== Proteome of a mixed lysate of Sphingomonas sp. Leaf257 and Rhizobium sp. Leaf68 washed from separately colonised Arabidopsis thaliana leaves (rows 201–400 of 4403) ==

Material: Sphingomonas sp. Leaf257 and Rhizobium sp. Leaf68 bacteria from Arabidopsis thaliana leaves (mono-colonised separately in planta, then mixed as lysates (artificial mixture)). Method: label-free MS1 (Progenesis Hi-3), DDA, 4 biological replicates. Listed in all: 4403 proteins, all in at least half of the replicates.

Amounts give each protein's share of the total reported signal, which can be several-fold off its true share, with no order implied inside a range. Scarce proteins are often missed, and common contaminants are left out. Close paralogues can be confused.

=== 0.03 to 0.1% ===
* 1736231.3.peg.1038 (MBL-fold metallo-hydrolase superfamily) from Rhizobium sp. Leaf68
* 1736231.3.peg.1057 (6-phosphogluconolactonase (EC 3.1.1.31), eukaryotic type) from Rhizobium sp. Leaf68
* 1736231.3.peg.1065 (alpha-glucoside ABC transporter, substrate-binding protein AglE) from Rhizobium sp. Leaf68
* 1736231.3.peg.1140 (hypothetical protein) from Rhizobium sp. Leaf68
* 1736231.3.peg.1143 (hypothetical protein) from Rhizobium sp. Leaf68
* 1736231.3.peg.1198 (SSU ribosomal protein S7p (S5e)) from Rhizobium sp. Leaf68
* 1736231.3.peg.1205 (DNA-directed RNA polymerase beta subunit (EC 2.7.7.6)) from Rhizobium sp. Leaf68
* 1736231.3.peg.1279 (4-hydroxy-2-oxoglutarate aldolase (EC 4.1.3.16) @ 2-dehydro-3-deoxyphosphogluconate aldolase (EC 4.1.2.14)) from Rhizobium sp. Leaf68
* 1736231.3.peg.1446 (Sodium/bile acid symporter family) from Rhizobium sp. Leaf68
* 1736231.3.peg.1466 (Protein QmcA (possibly involved in integral membrane quality control)) from Rhizobium sp. Leaf68
* 1736231.3.peg.1481 (Pyruvate kinase (EC 2.7.1.40)) from Rhizobium sp. Leaf68
* 1736231.3.peg.1515 (Transketolase (EC 2.2.1.1)) from Rhizobium sp. Leaf68
* 1736231.3.peg.1551 (D-3-phosphoglycerate dehydrogenase (EC 1.1.1.95)) from Rhizobium sp. Leaf68
* 1736231.3.peg.156 (Conserved membrane protein in copper uptake, YcnI / Copper metallochaperone PCu(A)C, inserts Cu(I) into cytochrome oxidase subunit II) from Rhizobium sp. Leaf68
* 1736231.3.peg.1593 (Adenylosuccinate synthetase (EC 6.3.4.4)) from Rhizobium sp. Leaf68
* 1736231.3.peg.1615 (gamma-aminobutyric acid ABC transporter, substrate-binding protein) from Rhizobium sp. Leaf68
* 1736231.3.peg.1746 (Leucine-specific ABC transporter, substrate-binding protein LivK (TC 3.A.1.4.1)) from Rhizobium sp. Leaf68
* 1736231.3.peg.1931 (RidA/YER057c/UK114 superfamily, group 2, YoaB-like protein) from Rhizobium sp. Leaf68
* 1736231.3.peg.1962 (UDP-N-acetylmuramoyl-L-alanine--D-glutamate ligase (EC 6.3.2.9)) from Rhizobium sp. Leaf68
* 1736231.3.peg.2010 (hypothetical protein) from Rhizobium sp. Leaf68
* 1736231.3.peg.2039 (Cinnamyl alcohol dehydrogenase/reductase (EC 1.1.1.195) @ Alcohol dehydrogenase (EC 1.1.1.1)) from Rhizobium sp. Leaf68
* 1736231.3.peg.2044 (Ketol-acid reductoisomerase (NADP(+)) (EC 1.1.1.86)) from Rhizobium sp. Leaf68
* 1736231.3.peg.2083 (LSU ribosomal protein L2p (L8e)) from Rhizobium sp. Leaf68
* 1736231.3.peg.2089 (SSU ribosomal protein S17p (S11e)) from Rhizobium sp. Leaf68
* 1736231.3.peg.2092 (LSU ribosomal protein L5p (L11e)) from Rhizobium sp. Leaf68
* 1736231.3.peg.2099 (LSU ribosomal protein L15p (L27Ae)) from Rhizobium sp. Leaf68
* 1736231.3.peg.2102 (SSU ribosomal protein S13p (S18e)) from Rhizobium sp. Leaf68
* 1736231.3.peg.2105 (DNA-directed RNA polymerase alpha subunit (EC 2.7.7.6)) from Rhizobium sp. Leaf68
* 1736231.3.peg.2139 (ABC transporter, substrate-binding protein (cluster 3, basic aa/glutamine/opines)) from Rhizobium sp. Leaf68
* 1736231.3.peg.2141 (Mlr2412 protein) from Rhizobium sp. Leaf68
* 1736231.3.peg.2165 (Citrate synthase (si) (EC 2.3.3.1)) from Rhizobium sp. Leaf68
* 1736231.3.peg.2172 (Enolase (EC 4.2.1.11)) from Rhizobium sp. Leaf68
* 1736231.3.peg.2178 (SSU ribosomal protein S2p (SAe)) from Rhizobium sp. Leaf68
* 1736231.3.peg.2180 (Translation elongation factor Ts) from Rhizobium sp. Leaf68
* 1736231.3.peg.2186 (Outer membrane protein assembly factor YaeT) from Rhizobium sp. Leaf68
* 1736231.3.peg.2501 (hypothetical protein) from Rhizobium sp. Leaf68
* 1736231.3.peg.2530 (Exopolysaccharide production protein ExoF precursor) from Rhizobium sp. Leaf68
* 1736231.3.peg.2532 (Intracellular protease) from Rhizobium sp. Leaf68
* 1736231.3.peg.2562 (hypothetical protein) from Rhizobium sp. Leaf68
* 1736231.3.peg.2724 (Catalase KatE-intracellular protease (EC 1.11.1.6)) from Rhizobium sp. Leaf68
* 1736231.3.peg.287 (hypothetical protein) from Rhizobium sp. Leaf68
* 1736231.3.peg.304 (Cell division trigger factor (EC 5.2.1.8)) from Rhizobium sp. Leaf68
* 1736231.3.peg.3051 (Lipopolysaccharide export system protein LptA) from Rhizobium sp. Leaf68
* 1736231.3.peg.3058 (Ribonuclease PH (EC 2.7.7.56)) from Rhizobium sp. Leaf68
* 1736231.3.peg.3081 (3-oxoacyl-[acyl-carrier-protein] synthase, KASI (EC 2.3.1.41)) from Rhizobium sp. Leaf68
* 1736231.3.peg.3119 (Polyribonucleotide nucleotidyltransferase (EC 2.7.7.8)) from Rhizobium sp. Leaf68
* 1736231.3.peg.3120 (SSU ribosomal protein S15p (S13e)) from Rhizobium sp. Leaf68
* 1736231.3.peg.3125 (Translation initiation factor 2) from Rhizobium sp. Leaf68
* 1736231.3.peg.3155 (Cysteine synthase (EC 2.5.1.47)) from Rhizobium sp. Leaf68
* 1736231.3.peg.3173 (Cold shock protein of CSP family) from Rhizobium sp. Leaf68
* 1736231.3.peg.3189 (Chaperone protein DnaK) from Rhizobium sp. Leaf68
* 1736231.3.peg.3290 (Serine hydroxymethyltransferase (EC 2.1.2.1)) from Rhizobium sp. Leaf68
* 1736231.3.peg.3305 (Aspartate-semialdehyde dehydrogenase (EC 1.2.1.11)) from Rhizobium sp. Leaf68
* 1736231.3.peg.3372 (ABC transporter, substrate-binding protein (cluster 5, nickel/peptides/opines)) from Rhizobium sp. Leaf68
* 1736231.3.peg.3389 (Glutathione synthetase (EC 6.3.2.3)) from Rhizobium sp. Leaf68
* 1736231.3.peg.341 (Universal stress protein UspA and related nucleotide-binding proteins) from Rhizobium sp. Leaf68
* 1736231.3.peg.3431 (Uncharacterized MFS-type transporter) from Rhizobium sp. Leaf68
* 1736231.3.peg.3643 (Efflux ABC transporter, permease/ATP-binding protein) from Rhizobium sp. Leaf68
* 1736231.3.peg.3696 (Succinyl-CoA ligase) from Rhizobium sp. Leaf68
* 1736231.3.peg.37 (Peptidyl-prolyl cis-trans isomerase (EC 5.2.1.8)) from Rhizobium sp. Leaf68
* 1736231.3.peg.3761 (LSU ribosomal protein L19p) from Rhizobium sp. Leaf68
* 1736231.3.peg.3805 (Glutathione S-transferase (EC 2.5.1.18)) from Rhizobium sp. Leaf68
* 1736231.3.peg.3907 (Protein-export protein SecB (maintains pre-export unfolded state)) from Rhizobium sp. Leaf68
* 1736231.3.peg.3924 (Thioredoxin) from Rhizobium sp. Leaf68
* 1736231.3.peg.3971 (Taurine ABC transporter, substrate-binding protein TauA) from Rhizobium sp. Leaf68
* 1736231.3.peg.4003 (Sensory box sensor histidine kinase/response regulator) from Rhizobium sp. Leaf68
* 1736231.3.peg.4094 (Electron transfer flavoprotein, alpha subunit) from Rhizobium sp. Leaf68
* 1736231.3.peg.4150 (hypothetical protein) from Rhizobium sp. Leaf68
* 1736231.3.peg.439 (ATP-dependent Clp protease proteolytic subunit ClpP (EC 3.4.21.92)) from Rhizobium sp. Leaf68
* 1736231.3.peg.451 (LSU ribosomal protein L13p (L13Ae)) from Rhizobium sp. Leaf68
* 1736231.3.peg.4535 (O-acetylhomoserine sulfhydrylase (EC 2.5.1.49) @ O-succinylhomoserine sulfhydrylase (EC 2.5.1.48)) from Rhizobium sp. Leaf68
* 1736231.3.peg.4644 (hypothetical protein) from Rhizobium sp. Leaf68
* 1736231.3.peg.505 (Cystathionine beta-synthase (EC 4.2.1.22)) from Rhizobium sp. Leaf68
* 1736231.3.peg.51 (Mll0513 protein) from Rhizobium sp. Leaf68
* 1736231.3.peg.527 (Nucleoside diphosphate kinase (EC 2.7.4.6)) from Rhizobium sp. Leaf68
* 1736231.3.peg.567 (LSU ribosomal protein L9p) from Rhizobium sp. Leaf68
* 1736231.3.peg.675 (ABC transporter, substrate-binding protein (cluster 3, basic aa/glutamine/opines)) from Rhizobium sp. Leaf68
* 1736231.3.peg.791 (Branched-chain amino acid aminotransferase (EC 2.6.1.42)) from Rhizobium sp. Leaf68
* 1736231.3.peg.808 (Organic hydroperoxide resistance protein) from Rhizobium sp. Leaf68
* 1736231.3.peg.82 (Dihydrolipoamide dehydrogenase of pyruvate dehydrogenase complex (EC 1.8.1.4)) from Rhizobium sp. Leaf68
* 1736231.3.peg.926 (hypothetical protein) from Rhizobium sp. Leaf68
* 1736309.3.peg.1099 (Catalase-peroxidase KatG (EC 1.11.1.21)) from Sphingomonas sp. Leaf257
* 1736309.3.peg.124 (Aldo/keto reductase, SCO4109 family) from Sphingomonas sp. Leaf257
* 1736309.3.peg.1251 (D-alanyl-D-alanine carboxypeptidase (EC 3.4.16.4)) from Sphingomonas sp. Leaf257
* 1736309.3.peg.1262 (Pyruvate dehydrogenase E1 component alpha subunit (EC 1.2.4.1)) from Sphingomonas sp. Leaf257
* 1736309.3.peg.1290 (SSU ribosomal protein S9p (S16e)) from Sphingomonas sp. Leaf257
* 1736309.3.peg.1291 (LSU ribosomal protein L13p (L13Ae)) from Sphingomonas sp. Leaf257
* 1736309.3.peg.1349 (FIG00580569: hypothetical protein) from Sphingomonas sp. Leaf257
* 1736309.3.peg.1397 (Heat shock protein GrpE) from Sphingomonas sp. Leaf257
* 1736309.3.peg.1405 (ABC transporter, substrate-binding protein (cluster 4, leucine/isoleucine/valine/benzoate)) from Sphingomonas sp. Leaf257
* 1736309.3.peg.1472 (LSU ribosomal protein L11p (L12e)) from Sphingomonas sp. Leaf257
* 1736309.3.peg.1476 (Transcription antitermination protein NusG) from Sphingomonas sp. Leaf257
* 1736309.3.peg.1492 (LemA family protein) from Sphingomonas sp. Leaf257
* 1736309.3.peg.1498 (NADP-dependent malic enzyme (EC 1.1.1.40)) from Sphingomonas sp. Leaf257
* 1736309.3.peg.1499 (TonB-dependent receptor) from Sphingomonas sp. Leaf257
* 1736309.3.peg.156 (Branched-chain amino acid dehydrogenase [deaminating] (EC 1.4.1.9)(EC 1.4.1.23)) from Sphingomonas sp. Leaf257
* 1736309.3.peg.1653 (Membrane fusion component of MSF-type tripartite multidrug efflux system) from Sphingomonas sp. Leaf257
* 1736309.3.peg.1676 (LSU ribosomal protein L19p) from Sphingomonas sp. Leaf257
* 1736309.3.peg.171 (hypothetical protein) from Sphingomonas sp. Leaf257
* 1736309.3.peg.1724 (Nucleoid-associated protein YaaK) from Sphingomonas sp. Leaf257
* 1736309.3.peg.1787 (DNA-binding protein HU-beta) from Sphingomonas sp. Leaf257
* 1736309.3.peg.1802 (Aspartyl-tRNA(Asn) amidotransferase subunit A (EC 6.3.5.6) @ Glutamyl-tRNA(Gln) amidotransferase subunit A (EC 6.3.5.7)) from Sphingomonas sp. Leaf257
* 1736309.3.peg.1810 (ATP-dependent RNA helicase Atu4171) from Sphingomonas sp. Leaf257
* 1736309.3.peg.1818 (Acetolactate synthase small subunit (EC 2.2.1.6)) from Sphingomonas sp. Leaf257
* 1736309.3.peg.1820 (hypothetical protein) from Sphingomonas sp. Leaf257
* 1736309.3.peg.1863 (Cell division protein FtsZ) from Sphingomonas sp. Leaf257
* 1736309.3.peg.1882 (hypothetical protein) from Sphingomonas sp. Leaf257
* 1736309.3.peg.1894 (Dihydrolipoamide dehydrogenase of pyruvate dehydrogenase complex (EC 1.8.1.4)) from Sphingomonas sp. Leaf257
* 1736309.3.peg.1929 (Cell cycle transcriptional regulator CtrA) from Sphingomonas sp. Leaf257
* 1736309.3.peg.1933 (Alanine dehydrogenase (EC 1.4.1.1)) from Sphingomonas sp. Leaf257
* 1736309.3.peg.1989 (Glycine dehydrogenase [decarboxylating] (glycine cleavage system P2 protein) (EC 1.4.4.2)) from Sphingomonas sp. Leaf257
* 1736309.3.peg.2023 (Adenylosuccinate lyase (EC 4.3.2.2) @ SAICAR lyase (EC 4.3.2.2)) from Sphingomonas sp. Leaf257
* 1736309.3.peg.2055 (S-(hydroxymethyl)glutathione dehydrogenase (EC 1.1.1.284)) from Sphingomonas sp. Leaf257
* 1736309.3.peg.220 (Inner membrane component of TAM transport system) from Sphingomonas sp. Leaf257
* 1736309.3.peg.221 (Outer membrane component of TAM transport system) from Sphingomonas sp. Leaf257
* 1736309.3.peg.2219 (Tyrosine-protein kinase (EC 2.7.10.2)) from Sphingomonas sp. Leaf257
* 1736309.3.peg.2353 (Inosine-5'-monophosphate dehydrogenase (EC 1.1.1.205) / CBS domain) from Sphingomonas sp. Leaf257
* 1736309.3.peg.2374 (Aspartyl-tRNA synthetase (EC 6.1.1.12) @ Aspartyl-tRNA(Asn) synthetase (EC 6.1.1.23)) from Sphingomonas sp. Leaf257
* 1736309.3.peg.2427 (Enolase (EC 4.2.1.11)) from Sphingomonas sp. Leaf257
* 1736309.3.peg.2431 (hypothetical protein) from Sphingomonas sp. Leaf257
* 1736309.3.peg.2483 (Alkyl hydroperoxide reductase AhpD (EC 1.11.1.15)) from Sphingomonas sp. Leaf257
* 1736309.3.peg.2595 (Catalase KatE-intracellular protease (EC 1.11.1.6)) from Sphingomonas sp. Leaf257
* 1736309.3.peg.2635 (Oxidoreductase, short-chain dehydrogenase/reductase family) from Sphingomonas sp. Leaf257
* 1736309.3.peg.2734 (Organic hydroperoxide resistance protein) from Sphingomonas sp. Leaf257
* 1736309.3.peg.2826 (hypothetical protein) from Sphingomonas sp. Leaf257
* 1736309.3.peg.2930 (Aldehyde dehydrogenase (EC 1.2.1.3)) from Sphingomonas sp. Leaf257
* 1736309.3.peg.2943 (RidA/YER057c/UK114 superfamily, group 1) from Sphingomonas sp. Leaf257
* 1736309.3.peg.2947 (Argininosuccinate synthase (EC 6.3.4.5)) from Sphingomonas sp. Leaf257
* 1736309.3.peg.295 (hypothetical protein) from Sphingomonas sp. Leaf257
* 1736309.3.peg.2958 (Aspartate aminotransferase (EC 2.6.1.1)) from Sphingomonas sp. Leaf257
* 1736309.3.peg.3090 (GTP-binding protein TypA/BipA) from Sphingomonas sp. Leaf257
* 1736309.3.peg.3094 (Ribonuclease E (EC 3.1.26.12)) from Sphingomonas sp. Leaf257
* 1736309.3.peg.3122 (FIG01423360: glycoside hydrolase) from Sphingomonas sp. Leaf257
* 1736309.3.peg.3127 (HflK protein) from Sphingomonas sp. Leaf257
* 1736309.3.peg.3191 (TonB-dependent receptor) from Sphingomonas sp. Leaf257
* 1736309.3.peg.3247 (hypothetical protein) from Sphingomonas sp. Leaf257
* 1736309.3.peg.3255 (Periplasmic aromatic aldehyde oxidoreductase, FAD binding subunit YagS) from Sphingomonas sp. Leaf257
* 1736309.3.peg.3263 (Succinate dehydrogenase iron-sulfur protein (EC 1.3.5.1)) from Sphingomonas sp. Leaf257
* 1736309.3.peg.3277 (Probable transcriptional regulatory protein YebC) from Sphingomonas sp. Leaf257
* 1736309.3.peg.329 (Phosphoribosylformylglycinamidine synthase, PurS subunit (EC 6.3.5.3)) from Sphingomonas sp. Leaf257
* 1736309.3.peg.3323 (Bacterioferritin (EC 1.16.3.1)) from Sphingomonas sp. Leaf257
* 1736309.3.peg.3326 (hypothetical protein) from Sphingomonas sp. Leaf257
* 1736309.3.peg.337 (LSU ribosomal protein L17p) from Sphingomonas sp. Leaf257
* 1736309.3.peg.3376 (Xylose isomerase (EC 5.3.1.5)) from Sphingomonas sp. Leaf257
* 1736309.3.peg.340 (SSU ribosomal protein S13p (S18e)) from Sphingomonas sp. Leaf257
* 1736309.3.peg.3442 (N-acetyl-gamma-glutamyl-phosphate reductase (EC 1.2.1.38)) from Sphingomonas sp. Leaf257
* 1736309.3.peg.3447 (4-hydroxy-2-oxoglutarate aldolase (EC 4.1.3.16) @ 2-dehydro-3-deoxyphosphogluconate aldolase (EC 4.1.2.14)) from Sphingomonas sp. Leaf257
* 1736309.3.peg.3451 (3-oxoacyl-[acyl-carrier-protein] synthase, KASII (EC 2.3.1.179)) from Sphingomonas sp. Leaf257
* 1736309.3.peg.3456 (SSU ribosomal protein S6p) from Sphingomonas sp. Leaf257
* 1736309.3.peg.3458 (LSU ribosomal protein L9p) from Sphingomonas sp. Leaf257
* 1736309.3.peg.351 (ATP synthase gamma chain (EC 3.6.3.14)) from Sphingomonas sp. Leaf257
* 1736309.3.peg.3515 (Sulfate and thiosulfate binding protein CysP) from Sphingomonas sp. Leaf257
* 1736309.3.peg.3611 (hypothetical protein) from Sphingomonas sp. Leaf257
* 1736309.3.peg.3630 (Peroxiredoxin) from Sphingomonas sp. Leaf257
* 1736309.3.peg.3687 (NADH-ubiquinone oxidoreductase chain G (EC 1.6.5.3)) from Sphingomonas sp. Leaf257
* 1736309.3.peg.3689 (NADH-ubiquinone oxidoreductase chain E (EC 1.6.5.3)) from Sphingomonas sp. Leaf257
* 1736309.3.peg.3699 (Fructose-bisphosphate aldolase class I (EC 4.1.2.13)) from Sphingomonas sp. Leaf257
* 1736309.3.peg.3719 (TonB-dependent receptor) from Sphingomonas sp. Leaf257
* 1736309.3.peg.3768 (Tryptophan halogenase) from Sphingomonas sp. Leaf257
* 1736309.3.peg.3809 (Aspartokinase (EC 2.7.2.4)) from Sphingomonas sp. Leaf257
* 1736309.3.peg.3973 (FIG000875: Thioredoxin domain-containing protein EC-YbbN) from Sphingomonas sp. Leaf257
* 1736309.3.peg.407 (Fructokinase (EC 2.7.1.4)) from Sphingomonas sp. Leaf257
* 1736309.3.peg.4116 (Biotin carboxyl carrier protein of acetyl-CoA carboxylase) from Sphingomonas sp. Leaf257
* 1736309.3.peg.4131 (Uncharacterized monothiol glutaredoxin ycf64-like) from Sphingomonas sp. Leaf257
* 1736309.3.peg.4158 (hypothetical protein) from Sphingomonas sp. Leaf257
* 1736309.3.peg.4216 (Multidrug efflux system EmrAB-OMF, membrane fusion component EmrA) from Sphingomonas sp. Leaf257
* 1736309.3.peg.4224 (Outer membrane protein assembly factor YaeT) from Sphingomonas sp. Leaf257
* 1736309.3.peg.4232 (SSU ribosomal protein S2p (SAe)) from Sphingomonas sp. Leaf257
* 1736309.3.peg.428 (LSU ribosomal protein L15p (L27Ae)) from Sphingomonas sp. Leaf257
* 1736309.3.peg.432 (LSU ribosomal protein L6p (L9e)) from Sphingomonas sp. Leaf257
* 1736309.3.peg.434 (SSU ribosomal protein S14p (S29e) @ SSU ribosomal protein S14p (S29e), zinc-independent) from Sphingomonas sp. Leaf257
* 1736309.3.peg.435 (LSU ribosomal protein L5p (L11e)) from Sphingomonas sp. Leaf257
* 1736309.3.peg.439 (LSU ribosomal protein L29p (L35e)) from Sphingomonas sp. Leaf257
* 1736309.3.peg.441 (SSU ribosomal protein S3p (S3e)) from Sphingomonas sp. Leaf257
* 1736309.3.peg.442 (LSU ribosomal protein L22p (L17e)) from Sphingomonas sp. Leaf257
* 1736309.3.peg.446 (LSU ribosomal protein L4p (L1e)) from Sphingomonas sp. Leaf257
* 1736309.3.peg.448 (SSU ribosomal protein S10p (S20e)) from Sphingomonas sp. Leaf257
* 1736309.3.peg.452 (SSU ribosomal protein S12p (S23e)) from Sphingomonas sp. Leaf257
* 1736309.3.peg.465 (Peptidyl-prolyl cis-trans isomerase (EC 5.2.1.8)) from Sphingomonas sp. Leaf257
* 1736309.3.peg.472 (hypothetical protein) from Sphingomonas sp. Leaf257
* 1736309.3.peg.491 (Enoyl-[acyl-carrier-protein] reductase) from Sphingomonas sp. Leaf257
* 1736309.3.peg.499 (Phosphoserine aminotransferase (EC 2.6.1.52)) from Sphingomonas sp. Leaf257
* 1736309.3.peg.543 (Dihydroorotase (EC 3.5.2.3)) from Sphingomonas sp. Leaf257
* 1736309.3.peg.63 (UTP--glucose-1-phosphate uridylyltransferase (EC 2.7.7.9)) from Sphingomonas sp. Leaf257
* 1736309.3.peg.690 (hypothetical protein) from Sphingomonas sp. Leaf257
* 1736309.3.peg.698 (Glucose-6-phosphate isomerase (EC 5.3.1.9)) from Sphingomonas sp. Leaf257
* 1736309.3.peg.754 (3-isopropylmalate dehydrogenase (EC 1.1.1.85)) from Sphingomonas sp. Leaf257
* 1736309.3.peg.765 (N-acetylornithine aminotransferase (EC 2.6.1.11)) from Sphingomonas sp. Leaf257
* 1736309.3.peg.80 (Oxidoreductase, short-chain dehydrogenase/reductase family) from Sphingomonas sp. Leaf257
* 1736309.3.peg.817 (2,5-dioxovalerate dehydrogenase (EC 1.2.1.26)) from Sphingomonas sp. Leaf257
* 1736309.3.peg.845 (SSU ribosomal protein S4p (S9e) @ SSU ribosomal protein S4p (S9e), zinc-independent) from Sphingomonas sp. Leaf257
* 1736309.3.peg.874 (Phosphoglycerate mutase (EC 5.4.2.11)) from Sphingomonas sp. Leaf257
* 1736309.3.peg.900 (LSU ribosomal protein L28p @ LSU ribosomal protein L28p, zinc-independent) from Sphingomonas sp. Leaf257
* 1736309.3.peg.903 (Acetoacetyl-CoA reductase (EC 1.1.1.36)) from Sphingomonas sp. Leaf257
* 1736309.3.peg.918 (Ribonuclease D related protein) from Sphingomonas sp. Leaf257
* 1736309.3.peg.920 (hypothetical protein) from Sphingomonas sp. Leaf257
* 1736309.3.peg.948 (Flagellin protein FlaA) from Sphingomonas sp. Leaf257
* 1736309.3.peg.976 (Glucans biosynthesis protein D precursor) from Sphingomonas sp. Leaf257
* 1736309.3.peg.985 (SSU ribosomal protein S15p (S13e)) from Sphingomonas sp. Leaf257
* 1736309.3.peg.993 (Transcription termination protein NusA) from Sphingomonas sp. Leaf257